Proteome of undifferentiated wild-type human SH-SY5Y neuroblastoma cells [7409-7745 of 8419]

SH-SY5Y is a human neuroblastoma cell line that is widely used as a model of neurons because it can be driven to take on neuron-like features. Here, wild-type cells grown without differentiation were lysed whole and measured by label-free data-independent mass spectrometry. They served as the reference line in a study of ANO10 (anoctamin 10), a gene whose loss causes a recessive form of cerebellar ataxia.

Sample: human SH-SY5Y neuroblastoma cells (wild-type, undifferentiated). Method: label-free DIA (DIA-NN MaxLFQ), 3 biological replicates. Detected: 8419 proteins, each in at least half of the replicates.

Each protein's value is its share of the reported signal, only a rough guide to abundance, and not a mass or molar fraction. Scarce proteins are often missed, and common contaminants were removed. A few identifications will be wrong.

7409. TCF3 [P15923]	4.1 ppm
7410. CMIP [Q8IY22]	4.1 ppm
7411. RBM23 [Q86U06]	4.1 ppm
7412. TMTC4 [Q5T4D3]	4.1 ppm
7413. POLR2D [O15514]	4.1 ppm, found in 2 of 3
7414. SLC2A13 [Q96QE2]	4 ppm
7415. FBXW8 [Q8N3Y1]	4 ppm
7416. FCSK [Q8N0W3]	4 ppm
7417. ZFP90 [Q8TF47]	4 ppm
7418. HOXD9 [P28356]	4 ppm
7419. FBXL4 [Q9UKA2]	4 ppm
7420. SPATA2L [Q8IUW3]	4 ppm
7421. ALKBH7 [Q9BT30]	4 ppm
7422. FEM1A [Q9BSK4]	4 ppm
7423. LYST [Q99698]	4 ppm
7424. ISL2 [Q96A47]	4 ppm
7425. RASA4 [O43374]	4 ppm
7426. MAP7 [Q14244]	4 ppm
7427. PLEKHA3 [Q9HB20]	4 ppm
7428. NFKBIL1 [Q9UBC1]	4 ppm
7429. VEGFC [P49767]	4 ppm
7430. ZNF277 [Q9NRM2]	4 ppm
7431. C1GALT1C1 [Q96EU7]	4 ppm
7432. SIPA1L2 [Q9P2F8]	4 ppm
7433. MED13L [Q71F56]	4 ppm
7434. ZCCHC7 [Q8N3Z6]	4 ppm
7435. TP53 [P04637]	4 ppm
7436. MMADHC [Q9H3L0]	4 ppm, found in 2 of 3
7437. SEPTIN3 [Q9UH03]	4 ppm
7438. IPPK [Q9H8X2]	4 ppm
7439. SAT2 [Q96F10]	4 ppm
7440. TANGO2 [Q6ICL3]	4 ppm
7441. GPBP1 [Q86WP2]	4 ppm
7442. SASH1 [O94885]	4 ppm
7443. RNF146 [Q9NTX7]	4 ppm
7444. CCNDBP1 [O95273]	4 ppm
7445. PEX26 [Q7Z412]	4 ppm
7446. CDCA7 [Q9BWT1]	4 ppm
7447. TASP1 [Q9H6P5]	4 ppm
7448. KCTD15 [Q96SI1]	4 ppm
7449. PHLPP2 [Q6ZVD8]	3.9 ppm
7450. TRPM4 [Q8TD43]	3.9 ppm
7451. FANCL [Q9NW38]	3.9 ppm
7452. PRDM2 [Q13029]	3.9 ppm
7453. SRD5A3 [Q9H8P0]	3.9 ppm
7454. CLIP4 [Q8N3C7]	3.9 ppm
7455. CTSO [P43234]	3.9 ppm
7456. MIGA1 [Q8NAN2]	3.9 ppm
7457. NFKBIE [O00221]	3.9 ppm
7458. EYA4 [O95677]	3.9 ppm
7459. GDF15 [Q99988]	3.9 ppm
7460. BRSK1 [Q8TDC3]	3.9 ppm
7461. SLC9A1 [P19634]	3.9 ppm
7462. FAM110B [Q8TC76]	3.9 ppm
7463. ETV4 [P43268]	3.9 ppm
7464. TMCC1 [O94876]	3.9 ppm
7465. BCL9 [O00512]	3.9 ppm
7466. ZNF664 [Q8N3J9]	3.9 ppm
7467. ZNF696 [Q9H7X3]	3.9 ppm
7468. PEX7 [O00628]	3.9 ppm
7469. JADE3 [Q92613]	3.9 ppm
7470. MARK4 [Q96L34]	3.9 ppm
7471. ZNF688 [P0C7X2]	3.9 ppm
7472. CENATAC [Q86UT8]	3.9 ppm
7473. PJA2 [O43164]	3.9 ppm
7474. MSMO1 [Q15800]	3.9 ppm
7475. ACTMAP [Q5BKX5]	3.9 ppm
7476. SLC35B3 [Q9H1N7]	3.9 ppm
7477. TOR2A [Q5JU69]	3.9 ppm
7478. TFPI2 [P48307]	3.9 ppm
7479. ATP13A2 [Q9NQ11]	3.9 ppm
7480. MAPK8IP3 [Q9UPT6]	3.9 ppm
7481. SPEG [Q15772]	3.9 ppm
7482. RFFL [Q8WZ73]	3.8 ppm
7483. SH3PXD2A [Q5TCZ1]	3.8 ppm
7484. PWWP3A [Q2TAK8]	3.8 ppm
7485. RBM48 [Q5RL73]	3.8 ppm, found in 2 of 3
7486. TMEM120B [A0PK00]	3.8 ppm
7487. TRDMT1 [O14717]	3.8 ppm
7488. VCPKMT [Q9H867]	3.8 ppm
7489. RAD1 [O60671]	3.8 ppm
7490. POC1B [Q8TC44]	3.8 ppm, found in 2 of 3
7491. PHTF2 [Q8N3S3]	3.8 ppm
7492. CLMP [Q9H6B4]	3.8 ppm
7493. PHF21A [Q96BD5]	3.8 ppm
7494. TBC1D12 [O60347]	3.8 ppm
7495. ZNF317 [Q96PQ6]	3.8 ppm
7496. FAM193B [Q96PV7]	3.8 ppm
7497. ETFRF1 [Q6IPR1]	3.8 ppm
7498. CDKN1B [P46527]	3.8 ppm
7499. KCTD7 [Q96MP8]	3.8 ppm
7500. DNAJC5 [Q9H3Z4]	3.8 ppm
7501. DNA2 [P51530]	3.8 ppm
7502. EBF1 [Q9UH73]	3.8 ppm
7503. ZNF516 [Q92618]	3.8 ppm
7504. MOSPD1 [Q9UJG1]	3.8 ppm
7505. SOX12 [O15370]	3.8 ppm
7506. VPS9D1 [Q9Y2B5]	3.8 ppm
7507. DBI [P07108]	3.8 ppm
7508. SHPRH [Q149N8]	3.8 ppm
7509. THUMPD2 [Q9BTF0]	3.8 ppm
7510. FAM117A [Q9C073]	3.8 ppm
7511. SERPINF1 [P36955]	3.8 ppm
7512. PDE8A [O60658]	3.8 ppm
7513. SH3BP5 [O60239]	3.8 ppm
7514. RFWD3 [Q6PCD5]	3.8 ppm
7515. DNAAF2 [Q9NVR5]	3.8 ppm
7516. GAL3ST4 [Q96RP7]	3.8 ppm, found in 2 of 3
7517. TMEM131L [A2VDJ0]	3.8 ppm
7518. IFI44 [Q8TCB0]	3.8 ppm
7519. WASF3 [Q9UPY6]	3.8 ppm
7520. ICE2 [Q659A1]	3.8 ppm
7521. SPATA33 [Q96N06]	3.7 ppm
7522. DEPDC5 [O75140]	3.7 ppm
7523. TMEM62 [Q0P6H9]	3.7 ppm
7524. TNFRSF1A [P19438]	3.7 ppm
7525. PLEKHB2 [Q96CS7]	3.7 ppm
7526. NUAK1 [O60285]	3.7 ppm
7527. ATXN1 [P54253]	3.7 ppm
7528. PEX12 [O00623]	3.7 ppm
7529. TSC22D1 [Q15714]	3.7 ppm
7530. ADCK5 [Q3MIX3]	3.7 ppm
7531. TRAM1L1 [Q8N609]	3.7 ppm
7532. PPP2R5B [Q15173]	3.7 ppm
7533. USB1 [Q9BQ65]	3.7 ppm
7534. SLX4 [Q8IY92]	3.7 ppm
7535. STN1 [Q9H668]	3.7 ppm
7536. RBMS2 [Q15434]	3.7 ppm
7537. ZFPM1 [Q8IX07]	3.7 ppm
7538. VPS37A [Q8NEZ2]	3.7 ppm
7539. KATNIP [O60303]	3.7 ppm
7540. HERC5 [Q9UII4]	3.7 ppm
7541. ZNF136 [P52737]	3.7 ppm
7542. ZCCHC24 [Q8N2G6]	3.7 ppm
7543. MAP2K5 [Q13163]	3.7 ppm
7544. AKR1C3 [P42330]	3.7 ppm
7545. RFNG [Q9Y644]	3.7 ppm
7546. NAB1 [Q13506]	3.7 ppm
7547. TAF11 [Q15544]	3.7 ppm
7548. NETO2 [Q8NC67]	3.6 ppm
7549. PAQR4 [Q8N4S7]	3.6 ppm
7550. CSGALNACT2 [Q8N6G5]	3.6 ppm
7551. DCAF5 [Q96JK2]	3.6 ppm
7552. NECTIN1 [Q15223]	3.6 ppm
7553. DTNB [O60941]	3.6 ppm
7554. ING3 [Q9NXR8]	3.6 ppm
7555. C6orf89 [Q6UWU4]	3.6 ppm
7556. SHROOM1 [Q2M3G4]	3.6 ppm, found in 2 of 3
7557. KDELR1 [P24390]	3.6 ppm
7558. TADA2A [O75478]	3.6 ppm
7559. CRY2 [Q49AN0]	3.6 ppm, found in 2 of 3
7560. SLITRK6 [Q9H5Y7]	3.6 ppm
7561. CPEB4 [Q17RY0]	3.6 ppm
7562. CBFA2T2 [O43439]	3.6 ppm
7563. GPRC5B [Q9NZH0]	3.6 ppm
7564. L3MBTL2 [Q969R5]	3.6 ppm
7565. ERCC6 [Q03468]	3.6 ppm
7566. DCAF15 [Q66K64]	3.6 ppm
7567. TCTN2 [Q96GX1]	3.6 ppm, found in 2 of 3
7568. FERRY3 [Q9NQ89]	3.6 ppm
7569. GNAO1 [P09471]	3.6 ppm, found in 2 of 3
7570. SIMC1 [Q8NDZ2]	3.6 ppm
7571. S100PBP [Q96BU1]	3.6 ppm
7572. ZNF625 [Q96I27]	3.6 ppm
7573. ALPL [P05186]	3.6 ppm
7574. PXMP4 [Q9Y6I8]	3.6 ppm
7575. RAB36 [O95755]	3.6 ppm
7576. SALL2 [Q9Y467]	3.6 ppm
7577. FAM171A1 [Q5VUB5]	3.6 ppm
7578. TAF3 [Q5VWG9]	3.6 ppm
7579. MAPK4 [P31152]	3.6 ppm, found in 2 of 3
7580. FGD6 [Q6ZV73]	3.5 ppm
7581. BORCS8 [Q96FH0]	3.5 ppm
7582. ABHD6 [Q9BV23]	3.5 ppm
7583. DUSP22 [Q9NRW4]	3.5 ppm
7584. PROSER1 [Q86XN7]	3.5 ppm
7585. CEP83 [Q9Y592]	3.5 ppm
7586. TBCCD1 [Q9NVR7]	3.5 ppm
7587. HPS4 [Q9NQG7]	3.5 ppm
7588. MAST3 [O60307]	3.5 ppm
7589. PIK3CD [O00329]	3.5 ppm
7590. SHC3 [Q92529]	3.5 ppm
7591. DFFB [O76075]	3.5 ppm
7592. RNF185 [Q96GF1]	3.5 ppm, found in 2 of 3
7593. NBEAL1 [Q6ZS30]	3.5 ppm
7594. CLK1 [P49759]	3.5 ppm
7595. USP54 [Q70EL1]	3.5 ppm
7596. WDR25 [Q64LD2]	3.5 ppm
7597. JRKL [Q9Y4A0]	3.5 ppm
7598. TIMM10B [Q9Y5J6]	3.5 ppm
7599. METTL2A [Q96IZ6]	3.5 ppm, found in 2 of 3
7600. DYRK1B [Q9Y463]	3.5 ppm
7601. WDSUB1 [Q8N9V3]	3.5 ppm
7602. CLMN [Q96JQ2]	3.5 ppm
7603. TRMT13 [Q9NUP7]	3.5 ppm
7604. SUV39H2 [Q9H5I1]	3.5 ppm
7605. SFXN5 [Q8TD22]	3.5 ppm
7606. UNC5B [Q8IZJ1]	3.5 ppm
7607. RHBDD3 [Q9Y3P4]	3.5 ppm
7608. TMEM175 [Q9BSA9]	3.5 ppm
7609. PTPN21 [Q16825]	3.5 ppm
7610. UBL7 [Q96S82]	3.5 ppm
7611. TTC14 [Q96N46]	3.5 ppm
7612. TSTD2 [Q5T7W7]	3.5 ppm
7613. RTTN [Q86VV8]	3.5 ppm
7614. COX11 [Q9Y6N1]	3.4 ppm, found in 2 of 3
7615. SPHK2 [Q9NRA0]	3.4 ppm
7616. RBBP8 [Q99708]	3.4 ppm, found in 2 of 3
7617. CRLS1 [Q9UJA2]	3.4 ppm
7618. TRPS1 [Q9UHF7]	3.4 ppm
7619. MED25 [Q71SY5]	3.4 ppm
7620. LRP11 [Q86VZ4]	3.4 ppm
7621. MKNK1 [Q9BUB5]	3.4 ppm
7622. ANKH [Q9HCJ1]	3.4 ppm
7623. NRCAM [Q92823]	3.4 ppm
7624. NDUFS6 [O75380]	3.4 ppm
7625. DDR1 [Q08345]	3.4 ppm
7626. SLC6A2 [P23975]	3.4 ppm, found in 2 of 3
7627. ACTR3B [Q9P1U1]	3.4 ppm
7628. RBAK [Q9NYW8]	3.4 ppm
7629. PSD3 [Q9NYI0]	3.4 ppm
7630. GZF1 [Q9H116]	3.4 ppm
7631. ENTPD5 [O75356]	3.4 ppm
7632. ZNF93 [P35789]	3.4 ppm
7633. CEP164 [Q9UPV0]	3.4 ppm
7634. RASSF4 [Q9H2L5]	3.4 ppm
7635. TMEM161B [Q8NDZ6]	3.4 ppm
7636. TBC1D1 [Q86TI0]	3.4 ppm
7637. EFHC1 [Q5JVL4]	3.4 ppm
7638. GXYLT2 [A0PJZ3]	3.4 ppm
7639. GPAM [Q9HCL2]	3.3 ppm
7640. TRMT44 [Q8IYL2]	3.3 ppm
7641. ST3GAL4 [Q11206]	3.3 ppm
7642. CCNL2 [Q96S94]	3.3 ppm
7643. CENPK [Q9BS16]	3.3 ppm
7644. INSR [P06213]	3.3 ppm
7645. CHDH [Q8NE62]	3.3 ppm
7646. AMN1 [Q8IY45]	3.3 ppm
7647. ZFYVE9 [O95405]	3.3 ppm
7648. ABHD17A [Q96GS6]	3.3 ppm
7649. TMEM219 [Q86XT9]	3.3 ppm
7650. KDM4D [Q6B0I6]	3.3 ppm
7651. ASPHD1 [Q5U4P2]	3.3 ppm
7652. NBEA [Q8NFP9]	3.3 ppm
7653. AXIN1 [O15169]	3.3 ppm
7654. MAOB [P27338]	3.3 ppm
7655. MAGED4 [Q96JG8]	3.3 ppm
7656. EML2 [O95834]	3.3 ppm
7657. FANCA [O15360]	3.3 ppm
7658. DAB2 [P98082]	3.3 ppm
7659. FBXO6 [Q9NRD1]	3.3 ppm
7660. FRZB [Q92765]	3.3 ppm
7661. LCORL [Q8N3X6]	3.2 ppm
7662. CHST7 [Q9NS84]	3.2 ppm
7663. SNAPC3 [Q92966]	3.2 ppm
7664. MKS1 [Q9NXB0]	3.2 ppm
7665. CARD10 [Q9BWT7]	3.2 ppm
7666. CDC26 [Q8NHZ8]	3.2 ppm
7667. PNMA8A [Q86V59]	3.2 ppm
7668. JSRP1 [Q96MG2]	3.2 ppm
7669. COQ7 [Q99807]	3.2 ppm
7670. FASTKD3 [Q14CZ7]	3.2 ppm
7671. SGTB [Q96EQ0]	3.2 ppm
7672. RASSF7 [Q02833]	3.2 ppm
7673. LRP6 [O75581]	3.2 ppm
7674. B4GALT3 [O60512]	3.2 ppm
7675. GPRIN3 [Q6ZVF9]	3.2 ppm
7676. LTBP3 [Q9NS15]	3.2 ppm
7677. CENPQ [Q7L2Z9]	3.2 ppm
7678. NR2F1 [P10589]	3.2 ppm
7679. ZNF652 [Q9Y2D9]	3.2 ppm
7680. RUNDC1 [Q96C34]	3.2 ppm
7681. CENPP [Q6IPU0]	3.2 ppm
7682. GALNT12 [Q8IXK2]	3.2 ppm, found in 2 of 3
7683. E2F6 [O75461]	3.2 ppm
7684. DIABLO [Q9NR28]	3.2 ppm
7685. TIMM8B [Q9Y5J9]	3.2 ppm
7686. MAPKAPK3 [Q16644]	3.2 ppm
7687. TNIP2 [Q8NFZ5]	3.2 ppm
7688. JADE2 [Q9NQC1]	3.2 ppm
7689. TAB3 [Q8N5C8]	3.2 ppm
7690. BCOR [Q6W2J9]	3.2 ppm
7691. NUDT15 [Q9NV35]	3.2 ppm
7692. COLEC11 [Q9BWP8]	3.2 ppm
7693. SLC26A6 [Q9BXS9]	3.2 ppm
7694. SAMD14 [Q8IZD0]	3.2 ppm
7695. HECA [Q9UBI9]	3.1 ppm
7696. TROAP [Q12815]	3.1 ppm
7697. GALNT14 [Q96FL9]	3.1 ppm, found in 2 of 3
7698. KLHL8 [Q9P2G9]	3.1 ppm
7699. RPGR [Q92834]	3.1 ppm
7700. ABHD17C [Q6PCB6]	3.1 ppm
7701. TCEANC2 [Q96MN5]	3.1 ppm
7702. RPUSD1 [Q9UJJ7]	3.1 ppm
7703. ELAVL4 [P26378]	3.1 ppm
7704. NEMP2 [A6NFY4]	3.1 ppm
7705. GPBP1L1 [Q9HC44]	3.1 ppm
7706. DEF8 [Q6ZN54]	3.1 ppm
7707. MIGA2 [Q7L4E1]	3.1 ppm
7708. PIGN [O95427]	3.1 ppm
7709. FLI1 [Q01543]	3.1 ppm
7710. TXNDC16 [Q9P2K2]	3.1 ppm
7711. MKRN1 [Q9UHC7]	3.1 ppm
7712. KLHL21 [Q9UJP4]	3.1 ppm, found in 2 of 3
7713. IPP [Q9Y573]	3.1 ppm
7714. HEXD [Q8WVB3]	3.1 ppm
7715. NSUN3 [Q9H649]	3.1 ppm
7716. PPP2R3C [Q969Q6]	3.1 ppm
7717. PWWP2A [Q96N64]	3.1 ppm
7718. ATG4C [Q96DT6]	3.1 ppm
7719. HAGHL [Q6PII5]	3.1 ppm
7720. MACROD2 [A1Z1Q3]	3.1 ppm, found in 2 of 3
7721. HOXD8 [P13378]	3.1 ppm
7722. SH3RF3 [Q8TEJ3]	3.1 ppm
7723. DYNLT2B [Q8WW35]	3.1 ppm, found in 2 of 3
7724. HSF2 [Q03933]	3.1 ppm
7725. MAGI2 [Q86UL8]	3.1 ppm
7726. MBLAC1 [A4D2B0]	3 ppm
7727. NFATC4 [Q14934]	3 ppm
7728. SNRK [Q9NRH2]	3 ppm
7729. R3HDM4 [Q96D70]	3 ppm, found in 2 of 3
7730. METTL25 [Q8N6Q8]	3 ppm
7731. MLPH [Q9BV36]	3 ppm
7732. FOXJ3 [Q9UPW0]	3 ppm
7733. TMEM165 [Q9HC07]	3 ppm, found in 2 of 3
7734. POLH [Q9Y253]	3 ppm
7735. PJA1 [Q8NG27]	3 ppm
7736. RHOQ [P17081]	3 ppm
7737. CEP68 [Q76N32]	3 ppm
7738. DONSON [Q9NYP3]	3 ppm
7739. YAP1 [P46937]	3 ppm
7740. KCNQ5 [Q9NR82]	3 ppm
7741. PANK1 [Q8TE04]	3 ppm
7742. FGGY [Q96C11]	3 ppm
7743. FRRS1L [Q9P0K9]	3 ppm, found in 2 of 3
7744. PIK3R3 [Q92569]	3 ppm
7745. ZBTB2 [Q8N680]	3 ppm